# CAR 12:0

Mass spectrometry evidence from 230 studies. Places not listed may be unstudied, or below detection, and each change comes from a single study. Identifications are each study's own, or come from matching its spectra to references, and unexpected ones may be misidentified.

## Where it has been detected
blood plasma (Homo sapiens)	46 studies
blood serum (Homo sapiens)	23 studies
blood plasma (Mus musculus)	19 studies
blood serum (Mus musculus)	14 studies
liver (Mus musculus)	13 studies
urine (Homo sapiens)	8 studies
heart (Mus musculus)	8 studies
blood (Homo sapiens)	5 studies
skeletal muscle (Mus musculus)	5 studies
brain (Mus musculus)	5 studies
blood plasma (Rattus norvegicus)	5 studies
feces (Homo sapiens)	4 studies
cerebral cortex (Mus musculus)	4 studies
feces (Mus musculus)	4 studies
kidney (Mus musculus)	4 studies
blood serum (Rattus norvegicus)	4 studies
liver (Homo sapiens)	3 studies
left ventricle (Homo sapiens)	3 studies
bone marrow (Mus musculus)	3 studies
soleus muscle (Mus musculus)	3 studies
cecal contents (Mus musculus)	3 studies
hypothalamus (Mus musculus)	3 studies
lung (Mus musculus)	3 studies
liver (Rattus norvegicus)	3 studies
skeletal muscle (Bos taurus)	2 studies
larva (Danio rerio)	2 studies
breast cancer cell lines (Homo sapiens)	2 studies
kidney cancer cell lines (Homo sapiens)	2 studies
liver cancer cell lines (Homo sapiens)	2 studies
prostate cancer cell lines (Homo sapiens)	2 studies
cerebrospinal fluid (Homo sapiens)	2 studies
quadriceps muscle (Mus musculus)	2 studies
small intestine contents (Mus musculus)	2 studies
basal ganglia (Mus musculus)	2 studies
cerebellum (Mus musculus)	2 studies
hippocampus (Mus musculus)	2 studies
medulla (Mus musculus)	2 studies
midbrain (Mus musculus)	2 studies
olfactory bulb (Mus musculus)	2 studies
pons (Mus musculus)	2 studies
thalamus (Mus musculus)	2 studies
spleen (Mus musculus)	2 studies
gastrocnemius muscle (Mus musculus)	2 studies
right ventricle (Ovis aries)	2 studies
hippocampus (Rattus norvegicus)	2 studies
right ventricle (Rattus norvegicus)	2 studies
feces (microbial community with Homo sapiens)	2 studies
eggs (Aedes albopictus)	1 study
blood serum (Bos taurus)	1 study
embryo (Caenorhabditis elegans)	1 study
duodenum (Canis lupus familiaris)	1 study
ileum (Canis lupus familiaris)	1 study
blood serum (Canis lupus familiaris)	1 study
embryo (Danio rerio)	1 study
autonomic ganglia cancer cell lines (Homo sapiens)	1 study
biliary tract cancer cell lines (Homo sapiens)	1 study
bone cancer cell lines (Homo sapiens)	1 study
central nervous system cancer cell lines (Homo sapiens)	1 study
endometrium cancer cell lines (Homo sapiens)	1 study
haematopoietic and lymphoid cancer cell lines (Homo sapiens)	1 study
large intestine cancer cell lines (Homo sapiens)	1 study
lung cancer cell lines (Homo sapiens)	1 study
esophagus cancer cell lines (Homo sapiens)	1 study
ovary cancer cell lines (Homo sapiens)	1 study
pancreas cancer cell lines (Homo sapiens)	1 study
pleura cancer cell lines (Homo sapiens)	1 study
salivary gland cancer cell lines (Homo sapiens)	1 study
skin cancer cell lines (Homo sapiens)	1 study
soft tissue cancer cell lines (Homo sapiens)	1 study
stomach cancer cell lines (Homo sapiens)	1 study
thyroid cancer cells (Homo sapiens)	1 study
upper aerodigestive tract cancer cell lines (Homo sapiens)	1 study
urinary tract cancer cells (Homo sapiens)	1 study
pancreas (Homo sapiens)	1 study
glioma neurospheres (Homo sapiens)	1 study
GSC 8-11 cells (Homo sapiens)	1 study
skeletal muscle (Homo sapiens)	1 study
muscle (Homo sapiens)	1 study
AML cell lines (Homo sapiens)	1 study
CML cell lines (Homo sapiens)	1 study
Ewing sarcoma cell lines (Homo sapiens)	1 study
T-cell ALL cell lines (Homo sapiens)	1 study
T-cell lymphoma cell lines (Homo sapiens)	1 study
bile duct cancer cell lines (Homo sapiens)	1 study
chondrosarcoma cell lines (Homo sapiens)	1 study
colorectal cancer cell lines (Homo sapiens)	1 study
endometrial cancer cell lines (Homo sapiens)	1 study
esophageal cancer cell lines (Homo sapiens)	1 study
giant cell tumor cells (Homo sapiens)	1 study
glioma cells (Homo sapiens)	1 study
other leukemia cell lines (Homo sapiens)	1 study
NSCLC cell lines (Homo sapiens)	1 study
small cell lung cancer cells (Homo sapiens)	1 study
Hodgkin lymphoma cell lines (Homo sapiens)	1 study
medulloblastoma cell lines (Homo sapiens)	1 study
melanoma cell lines (Homo sapiens)	1 study
mesothelioma cell lines (Homo sapiens)	1 study
multiple myeloma cells (Homo sapiens)	1 study
neuroblastoma cell lines (Homo sapiens)	1 study
osteosarcoma cell lines (Homo sapiens)	1 study
ovarian cancer cell lines (Homo sapiens)	1 study
pancreatic cancer cell lines (Homo sapiens)	1 study
skin fibroblasts (Homo sapiens)	1 study
blood serum (Homo sapiens with Plasmodium falciparum)	1 study
fibroblasts (Homo sapiens)	1 study
platelets (Homo sapiens)	1 study
subcutaneous adipose tissue (Homo sapiens)	1 study
visceral adipose tissue (Homo sapiens)	1 study
jejunum lumen (Homo sapiens)	1 study
melanoma xenograft tumor (Homo sapiens with Mus musculus)	1 study
induced pluripotent stem cells (Homo sapiens)	1 study
pluripotent stem cells (Homo sapiens)	1 study
definitive endoderm (Homo sapiens)	1 study
anterior foregut endoderm (Homo sapiens)	1 study
lung progenitor cells (Homo sapiens)	1 study
HOG cells (Homo sapiens)	1 study
intestinal lumen (Homo sapiens)	1 study
stool (Homo sapiens)	1 study
superior frontal grey matter (Homo sapiens)	1 study
superior frontal white matter (Homo sapiens)	1 study
superior parietal grey matter (Homo sapiens)	1 study
superior parietal white matter (Homo sapiens)	1 study
thyroid (Homo sapiens)	1 study
BT-474 cells (Homo sapiens)	1 study
CAL-120 cells (Homo sapiens)	1 study
Hs 578T cells (Homo sapiens)	1 study
MCF7 cells (Homo sapiens)	1 study
SUM159PT cells (Homo sapiens)	1 study
HT-1080 cells (Homo sapiens)	1 study
iPSC-derived microglia (Homo sapiens)	1 study
vitreous humor (Homo sapiens)	1 study
IMR-90 cells (Homo sapiens)	1 study
A549 cells (Homo sapiens)	1 study
H1299 cells (Homo sapiens)	1 study
red blood cells (Homo sapiens)	1 study
clear cell renal cell carcinoma (Homo sapiens)	1 study
kidney (Homo sapiens)	1 study
MDS-L cells (Homo sapiens)	1 study
adrenal gland (Mus musculus)	1 study
eye (Mus musculus)	1 study
testis (Mus musculus)	1 study
CD8 T cells (Mus musculus)	1 study
nucleus accumbens (Mus musculus)	1 study
epididymal adipose tissue (Mus musculus)	1 study
soft tissue sarcoma (Mus musculus)	1 study
cecal contents (Mus musculus with Bacteroides thetaiotaomicron)	1 study
cecal contents (Mus musculus with Clostridium sporogenes)	1 study
cecal contents (Mus musculus with Anaerostipes sp.)	1 study
cecal contents (Mus musculus with Citrobacter portucalensis)	1 study
feces (Mus musculus with Bacteroides thetaiotaomicron)	1 study
feces (Mus musculus with Clostridium sporogenes)	1 study
feces (Mus musculus with Anaerostipes sp.)	1 study
feces (Mus musculus with Citrobacter portucalensis)	1 study
blood serum (Mus musculus with Bacteroides thetaiotaomicron)	1 study
blood serum (Mus musculus with Clostridium sporogenes)	1 study
blood serum (Mus musculus with Anaerostipes sp.)	1 study
blood serum (Mus musculus with Citrobacter portucalensis)	1 study
feces (Mus musculus with Bacteroides thetaiotaomicron with Collinsella aerofaciens with Eubacterium rectale with Parabacteroides distasonis with Edwardsiella tarda)	1 study
feces (Mus musculus with Bacteroides thetaiotaomicron with Collinsella aerofaciens with Eubacterium rectale with Parabacteroides distasonis with Edwardsiella tarda with Clostridium sporogenes)	1 study
blood plasma (Mus musculus with Plasmodium chabaudi)	1 study
red blood cells (Mus musculus)	1 study
duodenum (Mus musculus)	1 study
colon (Mus musculus)	1 study
cecum (Mus musculus with Escherichia coli)	1 study
retina (Mus musculus)	1 study
intestinal epithelial cells (Mus musculus)	1 study
macrophages (Mus musculus)	1 study
spleen and lymph node CD8+ T cells (Mus musculus)	1 study
large intestine contents (Mus musculus)	1 study
large intestine contents (Mus musculus with Eggerthella lenta)	1 study
small intestine contents (Mus musculus with Eggerthella lenta)	1 study
peripheral blood mononuclear cells (Mus musculus)	1 study
spleen macrophages (Mus musculus)	1 study
lung (Mus musculus with Mycobacterium tuberculosis)	1 study
small intestine (Mus musculus)	1 study
extraocular muscle (Mus musculus)	1 study
stomach contents (Mus musculus)	1 study
proximal small intestine contents (Mus musculus)	1 study
mid small intestine contents (Mus musculus)	1 study
distal small intestine contents (Mus musculus)	1 study
colon contents (Mus musculus)	1 study
feces (Mus musculus with Limosilactobacillus reuteri)	1 study
liver tumor (Mus musculus)	1 study
bronchoalveolar lavage fluid (Mus musculus)	1 study
extensor digitorum longus muscle (Mus musculus)	1 study
lung tumor-derived cell lines (Mus musculus)	1 study
MPNST cell lines (Mus musculus)	1 study
small cell lung cancer cells (Mus musculus)	1 study
blood serum (Oncorhynchus mykiss)	1 study
gonad (Palaemon serratus)	1 study
hepatopancreas (Palaemon serratus)	1 study
nervous gland (Palaemon serratus)	1 study
intestine (Rattus norvegicus)	1 study
cortex (Rattus norvegicus)	1 study
hypothalamus (Rattus norvegicus)	1 study
gastrocnemius muscle (Rattus norvegicus)	1 study
skeletal muscle (vastus lateralis) (Rattus norvegicus)	1 study
heart (Rattus norvegicus)	1 study
kidney (Rattus norvegicus)	1 study
adrenal gland (Rattus norvegicus)	1 study
colon (Rattus norvegicus)	1 study
spleen (Rattus norvegicus)	1 study
ovary (Rattus norvegicus)	1 study
lung (Rattus norvegicus)	1 study
small intestine (Rattus norvegicus)	1 study
brown adipose tissue (Rattus norvegicus)	1 study
white adipose tissue (Rattus norvegicus)	1 study
vena cava (Rattus norvegicus)	1 study
blood plasma (Tamiasciurus hudsonicus)	1 study
feces (microbial community with Mus musculus)	1 study
small intestine lumen (microbial community with Homo sapiens)	1 study
stool (microbial community with Homo sapiens)	1 study

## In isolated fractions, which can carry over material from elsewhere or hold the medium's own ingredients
endometrial mesenchymal stem cells, culture medium (Homo sapiens)	1 study
HT-29 cells, culture medium (Homo sapiens)	1 study
Caco-2 cells, culture medium (Homo sapiens)	1 study
skeletal muscle, mitochondria (Homo sapiens)	1 study
BT-474 cells, culture medium (Homo sapiens)	1 study
kidney cortex, mitochondria (Rattus norvegicus)	1 study

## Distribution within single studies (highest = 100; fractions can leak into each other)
Mus musculus: basal ganglia 100, medulla 94, thalamus 73, pons 54, down to midbrain 23

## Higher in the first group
plasma of fasted young adult male mice of the global GHR knockout line; GHR knockout vs wild type: 4× (n=6)
plasma of fasted young adult male mice of the Snell line; Snell dwarf vs normal: 11× (n=6)
plasma of young adult volunteers; immediately after 90-minute run vs before run: 3.2× (n=19)
plasma of young adult volunteers; 60 min after 90-minute run vs before run: 1.8× (n=19)
blood plasma of male Wistar rats; diet-induced obesity vs lean: 2.1× (n=4)
plasma of mice bearing A375 human melanoma xenografts; LCT-MCT ketogenic diet vs control diet: 1.5× (n=10)
plasma of mice bearing WM3000 human melanoma xenografts; LCT-MCT ketogenic diet vs control diet: 1.5× (n=12)
plasma of mice bearing WM47 human melanoma xenografts; LCT-MCT ketogenic diet vs control diet: 1.6× (n=7)
plasma of female mice with experimental autoimmune encephalomyelitis; lauric acid-rich diet vs normal chow, both with vehicle: 12× (n=9)
serum of adult male C57BL/6J mice; ozone vs air exposure, both on normal drinking water: 1.7× (n=8)
blood serum of male Wistar rats; diet-induced obesity vs lean: 2.7× (n=5)
serum of male student race walkers; immediately after race walking vs before exercise: 2.2× (n=19)
serum of male student race-walking athletes; immediately after race walk vs before race walk: 2.4× (n=19)
serum of female C57BL/6J mice bearing subcutaneous tumors; low-fiber purified diet vs chow, both with anti-PD-1: 1.6× (n=8)
serum of male C57BL/6 STAM-model mice at 7 weeks of age; STZ plus high-fat diet (STAM) vs control at 7 weeks of age: 2× (n=5)
bone marrow of adult male C57BL/6J mice; high-fat diet vs normal diet: 1.6× (n=3)
cecal contents of C57BL/6J mice; high-fat diet (placebo water) vs chow diet: 8× (n=3)
cecal contents of 129S1/SvImJ mice; metronidazole vs placebo, both on high-fat diet: 44× (n=4)
cecal contents of 129S1/SvImJ mice; vancomycin vs placebo, both on high-fat diet: 37× (n=4)
cecal contents of C57BL/6J mice; metronidazole vs placebo, both on high-fat diet: 30× (n=4)
cecal contents of C57BL/6J mice; vancomycin vs placebo, both on high-fat diet: 25× (n=4)
cecal contents of adult male Swiss Webster mice; conventional microbiota vs germ-free: 38× (n=3)
cecal contents of adult male Swiss Webster mice; Bacteroides thetaiotaomicron mono-colonization vs germ-free: 53× (n=4)
luminal contents of the cecum of C57BL/6 mice; amoxicillin vs vehicle: 2.7× (n=6)
luminal contents of the colon of C57BL/6 mice; amoxicillin vs vehicle: 2.2× (n=5)
stool of healthy adult volunteers; exclusive enteral nutrition diet vs omnivore diet: 2.7× (n=10)
feces of adult male Swiss Webster mice; Citrobacter portucalensis mono-colonization vs germ-free: 1.9× (n=8)
feces of adult male Swiss Webster mice; conventional microbiota vs germ-free: 100× (n=3)
feces of adult male Swiss Webster mice; Bacteroides thetaiotaomicron mono-colonization vs germ-free: 47× (n=4)
feces of infants and young children; age 2 months vs birth: 2× (n=40)
feces of female C57BL/6J mice bearing subcutaneous tumors; grain-based chow vs low-fiber purified diet, both with anti-PD-1: 8.3× (n=6)
gonads of adult male Palaemon serratus prawns vs gonads of adult female Palaemon serratus prawns; male vs female gonads: 32× (n=10)
heart of adult female NSG mice; Fasnall (6 h) vs control: 2× (n=3)
human HOG oligodendroglioma cells expressing empty vector; BAY 2402234 vs DMSO, in empty-vector cells: 2.7× (n=8)
human HOG oligodendroglioma cells expressing IDH1 R132H; BAY 2402234 vs DMSO, in IDH1 R132H cells: 2.8× (n=8)
whole 7-day-old zebrafish larvae; ndufs2-/- vs wild type: 2× (n=3)
liver of male Wistar rats; 3% D-allulose diet vs control diet: 1.5× (n=6)
liver of female fetuses of C57BL/6JRj mice at gestation day 17; maternal LPS (12 h) vs vehicle: 1.6× (n=8)
liver of adult female NSG mice; Fasnall (1 h) vs control: 2.5× (n=3)
liver of adult female NSG mice; Fasnall (6 h) vs control: 2.6× (n=3)
liver of aged mice vs liver of aged C57BL/6 mice; beta-thalassemia model vs wild type: 3.2× (n=9)
liver of male obese-prone CD Sprague Dawley rats fed a high-fat/high-sucrose diet; GalNAc-siChREBP vs GalNAc-siCtrl: 2.9× (n=4)
lungs of adult female C57BL/6 mice; hyperoxia (>95% O2) vs room air, saline-treated: 1.6× (n=3)
lung of adult female BALB/c mice; 4 weeks after Mycobacterium tuberculosis infection vs uninfected: 1.8× (n=6)
lung of adult female BALB/c mice; 12 weeks after Mycobacterium tuberculosis infection vs uninfected: 2.4× (n=5)
leukodepleted packed red blood cells from healthy adult donors in ACD-A/AS-3 additive solution, cold-stored; 42 days of cold storage vs 1 day: 1.6× (n=6)
right ventricle heart tissue of near-term fetal and newborn sheep; newborn (day of birth) vs near-term fetus (gestational day 142): 23× (n=7)
urine of patients with lung cancer; last week before death vs more than 12 weeks before death: 1.9× (n=26)

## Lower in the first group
blood plasma of LDLR-/- mice fed a high-fat high-sucrose diet; caloric restriction vs no restriction: 1.6× (n=5)
blood plasma from people; Wilson disease vs healthy: 2.7× (n=15)
blood plasma of healthy adults with overweight or obesity; low-dose glucagon infusion 4 h vs before infusion: 1.6× (n=11)
blood plasma of male Wistar rats; Roux-en-Y gastric bypass vs diet-induced obesity without surgery: 1.5× (n=4)
plasma from adult humans; septic shock vs ambulatory controls: 1.7× (n=19)
plasma from adult humans; bacteremia without sepsis vs ambulatory controls: 2.1× (n=18)
blood plasma of female LDLr-/- mice; trifluoroacetate vs PBS vehicle: 1.5× (n=10)
serum of adult people; Crohn disease vs non-IBD controls: 2.3× (n=20)
serum of children; Plasmodium falciparum malaria vs before infection: 1.8× (n=99)
serum of 6-week-old female CB-17 SCID mice; high-fat diet vs normal diet: 1.6× (n=5)
human BT-474 breast cancer cells; 5 uM TVB-2640 (24 h) vs DMSO control: 2.4× (n=3)
human BT-474 breast cancer cells; 5 uM TVB-3166 (24 h) vs DMSO control: 4.2× (n=3)
human BT-474 breast cancer cells (intracellular metabolites); 40 uM Fasnall plus 5 mM dimethylmalonate vs 40 uM Fasnall alone: 1.8× (n=3)
culture medium of human Caco-2 cells; 200 nM Bxa protein vs buffer control: 3.3× (n=3)
cecal contents of adult male Swiss Webster mice; Clostridium sporogenes mono-colonization vs germ-free: 10× (n=4)
11-day-old eggs of Aedes albopictus; diapause-inducing short-day vs diapause-averting long-day photoperiod: 2.3× (n=4)
stool of mice; 7 Gy irradiation vs not irradiated, both after saline infusion: 1.9× (n=4)
stool of mice; 8 Gy irradiation vs not irradiated, both after saline infusion: 1.7× (n=4)
stool of mice; 9 Gy irradiation vs not irradiated, both after saline infusion: 1.9× (n=4)
stool of mice; 10 Gy irradiation vs not irradiated, both after saline infusion: 1.7× (n=4)
feces of infants and young children; age 24 months vs birth: 24× (n=40)
heart of symptomatic mice; CHCHD10 S59L/+ knock-in vs wild type: 6.5× (n=12)
culture medium of human HT-29 cells; 200 nM Bxa protein vs buffer control: 3.4× (n=3)
red blood cells of mice; 9 Gy irradiation vs not irradiated, after saline infusion: 1.7× (n=4)
red blood cells of mice; 10 Gy irradiation vs not irradiated, after saline infusion: 2× (n=4)
skeletal muscle biopsies from obese adults; high vs low adipose fatty acid release rate: 2.9× (n=8)
human SUM-159 breast cancer cells; 5 mM metformin (24 h) vs untreated: 1.6× (n=4)

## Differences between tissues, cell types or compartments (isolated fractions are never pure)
Homo sapiens; liver vs pancreas cancer cell lines: 1.9× higher (n=25)